## Arabidopsis thaliana FIS1A Mitochondrial fission 1 protein A

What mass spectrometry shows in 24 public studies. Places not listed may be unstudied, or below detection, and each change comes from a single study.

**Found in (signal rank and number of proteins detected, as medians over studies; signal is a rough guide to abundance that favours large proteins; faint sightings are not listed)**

rosette	rank 1400 of 4600 (2 studies, 1400 to 1500)
root	rank 2200 of 6100 (4 studies, 1800 to 3000)
cultured cells	rank 2300 of 5100 (2 studies, 1500 to 3000)
seed	rank 3000 of 7800 (1 study)
cell suspension culture	rank 2600 of 4800 (1 study)
whole plant	rank 2600 of 4800 (4 studies, 1700 to 5500)
leaf epidermis (Arabidopsis thaliana with Fusarium graminearum)	rank 2300 of 3600 (1 study)
shoot	rank 2800 of 5200 (2 studies, 2500 to 3100)
leaf epidermis	rank 2400 of 3700 (1 study)
seedling	rank 2800 of 5000 (9 studies, middle half 2500 to 3000)

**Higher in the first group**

leaves of 28-day-old Arabidopsis thaliana plants | pNHP1 line vs wild type | 3.7x (n=3)
leaves of 28-day-old Arabidopsis thaliana plants | pNHP2 line vs wild type | 4.9x (n=3)
Arabidopsis thaliana plants | carbon starvation vs control with carbon, in atg5 knockout | 3.2x (n=4)
Arabidopsis thaliana plants | nitrogen starvation vs control with nitrogen, in atg5 knockout | 1.7x (n=4)
Arabidopsis thaliana plants | carbon starvation vs control with carbon, in atg7 knockout | 1.7x (n=4)
Arabidopsis thaliana plants | nitrogen starvation vs control with nitrogen, in atg7 knockout | 1.8x (n=4)